Hippocampal proteome of sham-operated rats three days after surgery [1-470 of 5648]

This is hippocampal tissue from adult male Sprague-Dawley rats that underwent sham surgery as controls in a controlled cortical impact model of severe traumatic brain injury. Tissue was taken from the same side as the injury site used in injured animals, three days after surgery, which the study treats as the acute phase. Hippocampi from several animals were pooled into one sample and measured with isobaric tandem mass tags.

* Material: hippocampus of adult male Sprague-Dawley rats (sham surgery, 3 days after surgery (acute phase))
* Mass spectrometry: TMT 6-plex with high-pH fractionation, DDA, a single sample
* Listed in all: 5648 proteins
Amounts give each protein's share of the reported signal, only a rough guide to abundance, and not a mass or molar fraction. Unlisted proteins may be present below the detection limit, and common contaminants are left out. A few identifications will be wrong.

{"gene": "Tubb5", "amount (%)": 0.82}
{"gene": "Sptan1", "amount (%)": 0.8}
{"gene": "Mbp", "amount (%)": 0.67}
{"gene": "Plp1", "amount (%)": 0.64}
{"gene": "Tuba1a", "amount (%)": 0.57}
{"gene": "Cltc", "amount (%)": 0.55}
{"gene": "Atp1a3", "amount (%)": 0.54}
{"gene": "Actg1", "amount (%)": 0.48}
{"gene": "Cnp", "amount (%)": 0.48}
{"gene": "Sptbn1", "amount (%)": 0.47}
{"gene": "Plec", "amount (%)": 0.46}
{"gene": "Dync1h1", "amount (%)": 0.45}
{"gene": "Map2", "amount (%)": 0.43}
{"gene": "Hspa8", "amount (%)": 0.42}
{"gene": "Map1a", "amount (%)": 0.37}
{"gene": "Dnm1", "amount (%)": 0.33}
{"gene": "Atp5f1a", "amount (%)": 0.33}
{"gene": "Nefm", "amount (%)": 0.33}
{"gene": "Nsf", "amount (%)": 0.33}
{"gene": "Map1b", "amount (%)": 0.32}
{"gene": "Pkm", "amount (%)": 0.3}
{"gene": "Gfap", "amount (%)": 0.3}
{"gene": "Hk1", "amount (%)": 0.3}
{"gene": "Ywhae", "amount (%)": 0.28}
{"gene": "Aldoa", "amount (%)": 0.28}
{"gene": "Sptbn2", "amount (%)": 0.27}
{"gene": "Hsp90ab1", "amount (%)": 0.27}
{"gene": "Ank2", "amount (%)": 0.26}
{"gene": "Ina", "amount (%)": 0.26}
{"gene": "Dpysl2", "amount (%)": 0.25}
{"gene": "Macf1", "amount (%)": 0.24}
{"gene": "Atp5f1b", "amount (%)": 0.24}
{"gene": "Calm1", "amount (%)": 0.24}
{"gene": "Mdh2", "amount (%)": 0.24}
{"gene": "Atp6v1a", "amount (%)": 0.23}
{"gene": "Nefl", "amount (%)": 0.23}
{"gene": "Got2", "amount (%)": 0.21}
{"gene": "Ckb", "amount (%)": 0.21}
{"gene": "Tubb3", "amount (%)": 0.21}
{"gene": "Bsn", "amount (%)": 0.21}
{"gene": "Atp1a2", "amount (%)": 0.2}
{"gene": "Vdac1", "amount (%)": 0.2}
{"gene": "Aco2", "amount (%)": 0.2}
{"gene": "Slc25a5", "amount (%)": 0.2}
{"gene": "Hsp90aa1", "amount (%)": 0.19}
{"gene": "Gapdh", "amount (%)": 0.19}
{"gene": "Eno1", "amount (%)": 0.19}
{"gene": "Pygb", "amount (%)": 0.19}
{"gene": "Pgk1", "amount (%)": 0.18}
{"gene": "Myh10", "amount (%)": 0.18}
{"gene": "Ap2a1", "amount (%)": 0.18}
{"gene": "Gda", "amount (%)": 0.18}
{"gene": "Glud1", "amount (%)": 0.18}
{"gene": "Rps27a/Ubb/Ubc", "amount (%)": 0.17}
{"gene": "Camk2b", "amount (%)": 0.17}
{"gene": "Syn1", "amount (%)": 0.17}
{"gene": "Stxbp1", "amount (%)": 0.17}
{"gene": "Ppia", "amount (%)": 0.17}
{"gene": "Atp6v0a1", "amount (%)": 0.17}
{"gene": "Ywhaz", "amount (%)": 0.17}
{"gene": "Gnao1", "amount (%)": 0.17}
{"gene": "Gpi", "amount (%)": 0.16}
{"gene": "A0A0G2K1L8", "amount (%)": 0.16}
{"gene": "Mdh1", "amount (%)": 0.16}
{"gene": "Ncam1", "amount (%)": 0.16}
{"gene": "Tpi1", "amount (%)": 0.16}
{"gene": "Got1", "amount (%)": 0.15}
{"gene": "Cfl1", "amount (%)": 0.15}
{"gene": "Camk2a", "amount (%)": 0.15}
{"gene": "Dmxl2", "amount (%)": 0.15}
{"gene": "Gdi1", "amount (%)": 0.15}
{"gene": "H4c2", "amount (%)": 0.15}
{"gene": "Synj1", "amount (%)": 0.15}
{"gene": "Atp2a2", "amount (%)": 0.15}
{"gene": "Slc1a2", "amount (%)": 0.14}
{"gene": "Uba1", "amount (%)": 0.14}
{"gene": "Snap91", "amount (%)": 0.14}
{"gene": "Eef1a1", "amount (%)": 0.14}
{"gene": "Syt1", "amount (%)": 0.14}
{"gene": "Eno2", "amount (%)": 0.14}
{"gene": "H2afx", "amount (%)": 0.14}
{"gene": "Atp2b1", "amount (%)": 0.14}
{"gene": "Dnm1l", "amount (%)": 0.14}
{"gene": "Ppp3ca", "amount (%)": 0.13}
{"gene": "Slc25a4", "amount (%)": 0.13}
{"gene": "Ldhb", "amount (%)": 0.13}
{"gene": "Pdha1", "amount (%)": 0.13}
{"gene": "Vim", "amount (%)": 0.13}
{"gene": "Pfkp", "amount (%)": 0.13}
{"gene": "Syn2", "amount (%)": 0.13}
{"gene": "Tubb2a", "amount (%)": 0.13}
{"gene": "Fasn", "amount (%)": 0.13}
{"gene": "Hspa9", "amount (%)": 0.13}
{"gene": "Ywhaq", "amount (%)": 0.13}
{"gene": "Cntn1", "amount (%)": 0.13}
{"gene": "Cs", "amount (%)": 0.13}
{"gene": "H2bc1", "amount (%)": 0.12}
{"gene": "Ywhag", "amount (%)": 0.12}
{"gene": "Glul", "amount (%)": 0.12}
{"gene": "Hspa4", "amount (%)": 0.12}
{"gene": "Pfkm", "amount (%)": 0.12}
{"gene": "Hspd1", "amount (%)": 0.12}
{"gene": "Ncdn", "amount (%)": 0.12}
{"gene": "Stip1", "amount (%)": 0.12}
{"gene": "Snca", "amount (%)": 0.12}
{"gene": "Gstm7", "amount (%)": 0.12}
{"gene": "Ap1b1", "amount (%)": 0.12}
{"gene": "Ap2a2", "amount (%)": 0.12}
{"gene": "Stx1b", "amount (%)": 0.12}
{"gene": "Atp1a1", "amount (%)": 0.12}
{"gene": "Pacsin1", "amount (%)": 0.12}
{"gene": "Ndufs1", "amount (%)": 0.12}
{"gene": "Lrpprc", "amount (%)": 0.11}
{"gene": "Sucla2", "amount (%)": 0.11}
{"gene": "Prkcg", "amount (%)": 0.11}
{"gene": "Atp6v1b2", "amount (%)": 0.11}
{"gene": "Immt", "amount (%)": 0.11}
{"gene": "Nckap1", "amount (%)": 0.11}
{"gene": "Tpm3", "amount (%)": 0.11}
{"gene": "Crmp1", "amount (%)": 0.11}
{"gene": "Gdi2", "amount (%)": 0.11}
{"gene": "Tnr", "amount (%)": 0.11}
{"gene": "Ywhah", "amount (%)": 0.11}
{"gene": "Hpca", "amount (%)": 0.11}
{"gene": "Aldoc", "amount (%)": 0.11}
{"gene": "Cadps", "amount (%)": 0.11}
{"gene": "Wdr1", "amount (%)": 0.11}
{"gene": "Cand1", "amount (%)": 0.11}
{"gene": "Myh9", "amount (%)": 0.11}
{"gene": "Myo5a", "amount (%)": 0.11}
{"gene": "Tln2", "amount (%)": 0.11}
{"gene": "Amph", "amount (%)": 0.11}
{"gene": "Atp1b1", "amount (%)": 0.11}
{"gene": "Uqcrc2", "amount (%)": 0.1}
{"gene": "Ckmt1", "amount (%)": 0.1}
{"gene": "Anxa6", "amount (%)": 0.1}
{"gene": "Napb", "amount (%)": 0.1}
{"gene": "Gap43", "amount (%)": 0.1}
{"gene": "Mog", "amount (%)": 0.1}
{"gene": "Sh3gl2", "amount (%)": 0.1}
{"gene": "Pdia3", "amount (%)": 0.1}
{"gene": "Hsp90b1", "amount (%)": 0.1}
{"gene": "Uqcrc1", "amount (%)": 0.1}
{"gene": "Hspa12a", "amount (%)": 0.1}
{"gene": "Vcp", "amount (%)": 0.1}
{"gene": "Atp6v1c1", "amount (%)": 0.099}
{"gene": "Atp6v0d1", "amount (%)": 0.099}
{"gene": "Vcl", "amount (%)": 0.098}
{"gene": "Rock2", "amount (%)": 0.098}
{"gene": "Pclo", "amount (%)": 0.097}
{"gene": "Alb", "amount (%)": 0.097}
{"gene": "Cct8", "amount (%)": 0.097}
{"gene": "Map6", "amount (%)": 0.097}
{"gene": "Nefh", "amount (%)": 0.097}
{"gene": "Rtn1", "amount (%)": 0.096}
{"gene": "Cct5", "amount (%)": 0.096}
{"gene": "Opa1", "amount (%)": 0.095}
{"gene": "Ap2m1", "amount (%)": 0.095}
{"gene": "Slc25a3", "amount (%)": 0.095}
{"gene": "Hsph1", "amount (%)": 0.095}
{"gene": "Srcin1", "amount (%)": 0.094}
{"gene": "Calr", "amount (%)": 0.094}
{"gene": "Idh3a", "amount (%)": 0.094}
{"gene": "Bcan", "amount (%)": 0.094}
{"gene": "Erc2", "amount (%)": 0.094}
{"gene": "Acly", "amount (%)": 0.093}
{"gene": "Ap2b1", "amount (%)": 0.093}
{"gene": "Slc25a12", "amount (%)": 0.093}
{"gene": "Mag", "amount (%)": 0.092}
{"gene": "Fscn1", "amount (%)": 0.092}
{"gene": "Cox4i1", "amount (%)": 0.092}
{"gene": "Slc2a1", "amount (%)": 0.092}
{"gene": "Vdac2", "amount (%)": 0.091}
{"gene": "Kif5c", "amount (%)": 0.091}
{"gene": "Dctn1", "amount (%)": 0.091}
{"gene": "Cpne6", "amount (%)": 0.091}
{"gene": "Septin7", "amount (%)": 0.09}
{"gene": "Dst", "amount (%)": 0.089}
{"gene": "Ogdh", "amount (%)": 0.089}
{"gene": "Actn4", "amount (%)": 0.088}
{"gene": "Ptprz1", "amount (%)": 0.088}
{"gene": "Dlg4", "amount (%)": 0.088}
{"gene": "Snap25", "amount (%)": 0.088}
{"gene": "Hnrnpa2b1", "amount (%)": 0.087}
{"gene": "Atp6v1e1", "amount (%)": 0.087}
{"gene": "Canx", "amount (%)": 0.087}
{"gene": "Gnb1", "amount (%)": 0.087}
{"gene": "Lrp1", "amount (%)": 0.087}
{"gene": "Sv2a", "amount (%)": 0.087}
{"gene": "Syngap1", "amount (%)": 0.086}
{"gene": "Oxr1", "amount (%)": 0.086}
{"gene": "Atp8a1", "amount (%)": 0.086}
{"gene": "Slc25a22", "amount (%)": 0.086}
{"gene": "Nfasc", "amount (%)": 0.086}
{"gene": "Pdcd6ip", "amount (%)": 0.085}
{"gene": "Baiap2", "amount (%)": 0.085}
{"gene": "Hspa5", "amount (%)": 0.085}
{"gene": "Rrbp1", "amount (%)": 0.085}
{"gene": "Sirt2", "amount (%)": 0.085}
{"gene": "Mapt", "amount (%)": 0.085}
{"gene": "Uchl1", "amount (%)": 0.085}
{"gene": "Atp5po", "amount (%)": 0.085}
{"gene": "Dbn1", "amount (%)": 0.083}
{"gene": "Mapk1", "amount (%)": 0.083}
{"gene": "Letm1", "amount (%)": 0.083}
{"gene": "Cyfip1", "amount (%)": 0.083}
{"gene": "Kpnb1", "amount (%)": 0.083}
{"gene": "P4hb", "amount (%)": 0.083}
{"gene": "Lmna", "amount (%)": 0.083}
{"gene": "Map4", "amount (%)": 0.082}
{"gene": "Cntnap1", "amount (%)": 0.082}
{"gene": "Clta", "amount (%)": 0.081}
{"gene": "Cttn", "amount (%)": 0.081}
{"gene": "Arpc2", "amount (%)": 0.081}
{"gene": "Huwe1", "amount (%)": 0.081}
{"gene": "Ldha", "amount (%)": 0.08}
{"gene": "Acat1", "amount (%)": 0.08}
{"gene": "Phb1", "amount (%)": 0.08}
{"gene": "Gria1", "amount (%)": 0.08}
{"gene": "Plxna4", "amount (%)": 0.08}
{"gene": "Dlat", "amount (%)": 0.079}
{"gene": "Epb41l1", "amount (%)": 0.078}
{"gene": "Coro1a", "amount (%)": 0.078}
{"gene": "Eef2", "amount (%)": 0.078}
{"gene": "Uqcrfs1", "amount (%)": 0.077}
{"gene": "Ndufa9", "amount (%)": 0.077}
{"gene": "Vsnl1", "amount (%)": 0.077}
{"gene": "Pgm1", "amount (%)": 0.077}
{"gene": "Aars1", "amount (%)": 0.076}
{"gene": "Pde2a", "amount (%)": 0.076}
{"gene": "Dld", "amount (%)": 0.076}
{"gene": "Hspe1", "amount (%)": 0.076}
{"gene": "Crym", "amount (%)": 0.075}
{"gene": "Epb41l2", "amount (%)": 0.075}
{"gene": "Nme1", "amount (%)": 0.075}
{"gene": "Idh3B", "amount (%)": 0.075}
{"gene": "Ryr2", "amount (%)": 0.075}
{"gene": "Abat", "amount (%)": 0.075}
{"gene": "Hspa4l", "amount (%)": 0.074}
{"gene": "Ca2", "amount (%)": 0.074}
{"gene": "Atp2b2", "amount (%)": 0.074}
{"gene": "Dlg2", "amount (%)": 0.074}
{"gene": "Me3", "amount (%)": 0.074}
{"gene": "Ezr", "amount (%)": 0.074}
{"gene": "Tubb4b", "amount (%)": 0.074}
{"gene": "Park7", "amount (%)": 0.074}
{"gene": "Ptk2b", "amount (%)": 0.073}
{"gene": "Usp9x", "amount (%)": 0.073}
{"gene": "Plcb1", "amount (%)": 0.073}
{"gene": "Cotl1", "amount (%)": 0.073}
{"gene": "Gpd2", "amount (%)": 0.073}
{"gene": "Tcp1", "amount (%)": 0.073}
{"gene": "Slc17a7", "amount (%)": 0.072}
{"gene": "Ndufv1", "amount (%)": 0.072}
{"gene": "Ppp2r1a", "amount (%)": 0.072}
{"gene": "Arf1/Arf3/Arf2", "amount (%)": 0.072}
{"gene": "Sv2b", "amount (%)": 0.071}
{"gene": "Eef1g", "amount (%)": 0.071}
{"gene": "Cab39", "amount (%)": 0.071}
{"gene": "Capzb", "amount (%)": 0.071}
{"gene": "Rtn4", "amount (%)": 0.071}
{"gene": "Anxa5", "amount (%)": 0.071}
{"gene": "Prkca", "amount (%)": 0.071}
{"gene": "Cct3", "amount (%)": 0.071}
{"gene": "Myo1d", "amount (%)": 0.071}
{"gene": "Tufm", "amount (%)": 0.071}
{"gene": "Hadha", "amount (%)": 0.07}
{"gene": "Atp5f1c", "amount (%)": 0.07}
{"gene": "Atp2b3", "amount (%)": 0.07}
{"gene": "Vdac3", "amount (%)": 0.07}
{"gene": "Cct4", "amount (%)": 0.07}
{"gene": "Ank3", "amount (%)": 0.07}
{"gene": "Slc25a11", "amount (%)": 0.07}
{"gene": "Opcml", "amount (%)": 0.069}
{"gene": "Ap3b2", "amount (%)": 0.069}
{"gene": "Akr1a1", "amount (%)": 0.069}
{"gene": "Wdr7", "amount (%)": 0.069}
{"gene": "Npepps", "amount (%)": 0.069}
{"gene": "Rbmxrtl/Rbmxl1", "amount (%)": 0.068}
{"gene": "Sdha", "amount (%)": 0.068}
{"gene": "Epb41l3", "amount (%)": 0.068}
{"gene": "Prkce", "amount (%)": 0.068}
{"gene": "Rab6a", "amount (%)": 0.068}
{"gene": "Tkt", "amount (%)": 0.068}
{"gene": "Eea1", "amount (%)": 0.067}
{"gene": "Camkv", "amount (%)": 0.067}
{"gene": "Ncan", "amount (%)": 0.067}
{"gene": "Cct7", "amount (%)": 0.066}
{"gene": "Prdx1", "amount (%)": 0.066}
{"gene": "Pebp1", "amount (%)": 0.066}
{"gene": "Eif4a2", "amount (%)": 0.066}
{"gene": "Itpr1", "amount (%)": 0.066}
{"gene": "Sbf1", "amount (%)": 0.065}
{"gene": "Napg", "amount (%)": 0.065}
{"gene": "Aldh5a1", "amount (%)": 0.065}
{"gene": "Gpm6a", "amount (%)": 0.065}
{"gene": "Usp5", "amount (%)": 0.065}
{"gene": "Add2", "amount (%)": 0.065}
{"gene": "Myh14", "amount (%)": 0.065}
{"gene": "Ppfia3", "amount (%)": 0.064}
{"gene": "Ak1", "amount (%)": 0.064}
{"gene": "Ddb1", "amount (%)": 0.064}
{"gene": "Dpysl5", "amount (%)": 0.063}
{"gene": "Pi4ka", "amount (%)": 0.063}
{"gene": "Rab3a", "amount (%)": 0.063}
{"gene": "Hnrnpu", "amount (%)": 0.063}
{"gene": "Rab11b/Rab11a", "amount (%)": 0.063}
{"gene": "Ppid", "amount (%)": 0.063}
{"gene": "Cct2", "amount (%)": 0.063}
{"gene": "Ubr4", "amount (%)": 0.063}
{"gene": "H1-4", "amount (%)": 0.062}
{"gene": "Iqsec1", "amount (%)": 0.062}
{"gene": "Seh1l", "amount (%)": 0.062}
{"gene": "Rps3a", "amount (%)": 0.062}
{"gene": "Tf", "amount (%)": 0.061}
{"gene": "Atp5pb", "amount (%)": 0.061}
{"gene": "Gpd1", "amount (%)": 0.061}
{"gene": "Kif2a", "amount (%)": 0.061}
{"gene": "Clip1", "amount (%)": 0.061}
{"gene": "Slc3a2", "amount (%)": 0.06}
{"gene": "Gsn", "amount (%)": 0.06}
{"gene": "Tppp", "amount (%)": 0.06}
{"gene": "Rap1gds1", "amount (%)": 0.06}
{"gene": "Atp5pd", "amount (%)": 0.06}
{"gene": "Actn1", "amount (%)": 0.06}
{"gene": "Tomm70", "amount (%)": 0.06}
{"gene": "Lmnb1", "amount (%)": 0.06}
{"gene": "Dpysl3", "amount (%)": 0.06}
{"gene": "Unc13a", "amount (%)": 0.059}
{"gene": "Scg2", "amount (%)": 0.059}
{"gene": "Stmn1", "amount (%)": 0.059}
{"gene": "Aldh2", "amount (%)": 0.059}
{"gene": "Nt5dc3", "amount (%)": 0.059}
{"gene": "Ppib", "amount (%)": 0.059}
{"gene": "Clasp2", "amount (%)": 0.059}
{"gene": "Dctn2", "amount (%)": 0.059}
{"gene": "Sptb", "amount (%)": 0.059}
{"gene": "Gls", "amount (%)": 0.059}
{"gene": "Pgam1", "amount (%)": 0.059}
{"gene": "Acsl6", "amount (%)": 0.058}
{"gene": "Ncl", "amount (%)": 0.058}
{"gene": "Cct6a", "amount (%)": 0.058}
{"gene": "Nrcam", "amount (%)": 0.058}
{"gene": "Gria2", "amount (%)": 0.058}
{"gene": "Pygm", "amount (%)": 0.058}
{"gene": "Ppp1ca", "amount (%)": 0.058}
{"gene": "Idh2", "amount (%)": 0.058}
{"gene": "Phb2", "amount (%)": 0.058}
{"gene": "Rufy3", "amount (%)": 0.057}
{"gene": "Rab2a", "amount (%)": 0.057}
{"gene": "Vps35", "amount (%)": 0.057}
{"gene": "Slc12a5", "amount (%)": 0.057}
{"gene": "Atp1b2", "amount (%)": 0.057}
{"gene": "Uqcrh", "amount (%)": 0.057}
{"gene": "Cox6b1", "amount (%)": 0.057}
{"gene": "Ahcy", "amount (%)": 0.057}
{"gene": "Ahcyl2", "amount (%)": 0.056}
{"gene": "H3-3b", "amount (%)": 0.056}
{"gene": "Pgm2l1", "amount (%)": 0.056}
{"gene": "Cycs", "amount (%)": 0.056}
{"gene": "Idh1", "amount (%)": 0.056}
{"gene": "Tpp2", "amount (%)": 0.055}
{"gene": "Tln1", "amount (%)": 0.055}
{"gene": "Pdhb", "amount (%)": 0.055}
{"gene": "Septin11", "amount (%)": 0.055}
{"gene": "Cap1", "amount (%)": 0.055}
{"gene": "Ctnnb1", "amount (%)": 0.055}
{"gene": "Arpc1a", "amount (%)": 0.055}
{"gene": "Mink1", "amount (%)": 0.055}
{"gene": "Ncam2", "amount (%)": 0.055}
{"gene": "Rps3", "amount (%)": 0.055}
{"gene": "Asrgl1", "amount (%)": 0.055}
{"gene": "Napa", "amount (%)": 0.055}
{"gene": "Pitpna", "amount (%)": 0.055}
{"gene": "Syp", "amount (%)": 0.054}
{"gene": "Dpp6", "amount (%)": 0.054}
{"gene": "Tpm1", "amount (%)": 0.054}
{"gene": "Pc", "amount (%)": 0.053}
{"gene": "Icam5", "amount (%)": 0.053}
{"gene": "Mtcl3", "amount (%)": 0.053}
{"gene": "Tagln3", "amount (%)": 0.053}
{"gene": "Eef1a2", "amount (%)": 0.053}
{"gene": "Oxct1", "amount (%)": 0.053}
{"gene": "Bin1", "amount (%)": 0.053}
{"gene": "Anxa11", "amount (%)": 0.053}
{"gene": "Wipf3", "amount (%)": 0.053}
{"gene": "Slc1a3", "amount (%)": 0.053}
{"gene": "Prdx6", "amount (%)": 0.052}
{"gene": "Ppp1r7", "amount (%)": 0.052}
{"gene": "Ppp3r1", "amount (%)": 0.052}
{"gene": "Atad3a", "amount (%)": 0.052}
{"gene": "Myo18a", "amount (%)": 0.052}
{"gene": "Acot7", "amount (%)": 0.052}
{"gene": "Eif4b", "amount (%)": 0.052}
{"gene": "LOC685596", "amount (%)": 0.052}
{"gene": "Atic", "amount (%)": 0.052}
{"gene": "Cend1", "amount (%)": 0.052}
{"gene": "Uso1", "amount (%)": 0.052}
{"gene": "Sec31a", "amount (%)": 0.052}
{"gene": "Hbb", "amount (%)": 0.052}
{"gene": "Ywhab", "amount (%)": 0.051}
{"gene": "Hnrnpk", "amount (%)": 0.051}
{"gene": "Septin5", "amount (%)": 0.051}
{"gene": "Pabpc1", "amount (%)": 0.051}
{"gene": "Agap2", "amount (%)": 0.051}
{"gene": "Hars1", "amount (%)": 0.051}
{"gene": "Hapln1", "amount (%)": 0.051}
{"gene": "Matr3", "amount (%)": 0.051}
{"gene": "Septin3", "amount (%)": 0.051}
{"gene": "Cyfip2", "amount (%)": 0.051}
{"gene": "Aldh6a1", "amount (%)": 0.051}
{"gene": "Sptbn4", "amount (%)": 0.051}
{"gene": "Madd", "amount (%)": 0.051}
{"gene": "Gphn", "amount (%)": 0.051}
{"gene": "Psat1", "amount (%)": 0.051}
{"gene": "Lasp1", "amount (%)": 0.051}
{"gene": "Gmfb", "amount (%)": 0.051}
{"gene": "Plppr4", "amount (%)": 0.051}
{"gene": "Mapre3", "amount (%)": 0.05}
{"gene": "Phyhip", "amount (%)": 0.05}
{"gene": "Nptx1", "amount (%)": 0.05}
{"gene": "Slc12a2", "amount (%)": 0.05}
{"gene": "Ube2v1", "amount (%)": 0.05}
{"gene": "Src", "amount (%)": 0.05}
{"gene": "Kif1a", "amount (%)": 0.05}
{"gene": "Map2k1", "amount (%)": 0.05}
{"gene": "Mif", "amount (%)": 0.05}
{"gene": "Anxa3", "amount (%)": 0.05}
{"gene": "Psmd3", "amount (%)": 0.049}
{"gene": "Rabggta", "amount (%)": 0.049}
{"gene": "Sfxn3", "amount (%)": 0.049}
{"gene": "Ndufa4", "amount (%)": 0.049}
{"gene": "Cltb", "amount (%)": 0.049}
{"gene": "Eif3a", "amount (%)": 0.049}
{"gene": "Eprs1", "amount (%)": 0.049}
{"gene": "Pdxp", "amount (%)": 0.049}
{"gene": "Ap1g1", "amount (%)": 0.049}
{"gene": "Pfkl", "amount (%)": 0.049}
{"gene": "Aldh1l1", "amount (%)": 0.049}
{"gene": "Nnt", "amount (%)": 0.049}
{"gene": "Pkp4", "amount (%)": 0.048}
{"gene": "Hnrnpm", "amount (%)": 0.048}
{"gene": "Hyou1", "amount (%)": 0.048}
{"gene": "Rtn3", "amount (%)": 0.048}
{"gene": "Otub1", "amount (%)": 0.048}
{"gene": "Psmc2", "amount (%)": 0.048}
{"gene": "Arfgef2", "amount (%)": 0.048}
{"gene": "Rars1", "amount (%)": 0.048}
{"gene": "Ahsa1", "amount (%)": 0.048}
{"gene": "Phgdh", "amount (%)": 0.048}
{"gene": "Hdlbp", "amount (%)": 0.047}
{"gene": "Sh3glb2", "amount (%)": 0.047}
{"gene": "Maob", "amount (%)": 0.047}
{"gene": "Kcnab2", "amount (%)": 0.047}
{"gene": "Rabep1", "amount (%)": 0.047}
{"gene": "Caskin1", "amount (%)": 0.047}
{"gene": "Trio", "amount (%)": 0.047}
{"gene": "St13", "amount (%)": 0.047}
{"gene": "Actr3", "amount (%)": 0.047}
{"gene": "Suclg1", "amount (%)": 0.047}
{"gene": "Pura", "amount (%)": 0.047}
{"gene": "Copa", "amount (%)": 0.047}
{"gene": "Acad9", "amount (%)": 0.047}
{"gene": "Cdc42bpb", "amount (%)": 0.047}
{"gene": "Ppp3cb", "amount (%)": 0.047}
{"gene": "Rab1b", "amount (%)": 0.046}
{"gene": "Hba1", "amount (%)": 0.046}
{"gene": "Tjp1", "amount (%)": 0.046}
{"gene": "Psma4", "amount (%)": 0.046}
{"gene": "Dbnl", "amount (%)": 0.046}

The most abundant proteins are cytoskeletal and neuronal structural proteins, including tubulins, spectrins, neurofilaments and MAP2, along with the myelin proteins MBP, PLP1 and CNP that come from white-matter tracts in the hippocampus. Glycolytic enzymes, mitochondrial ATP synthase subunits and synaptic vesicle machinery such as dynamin-1 and NSF are also prominent, as expected for brain tissue. Values are each protein's share of the total measured intensity in this single pooled sample, not absolute amounts. Sham surgery is not a completely untouched brain, so these animals may carry some changes from the surgery itself.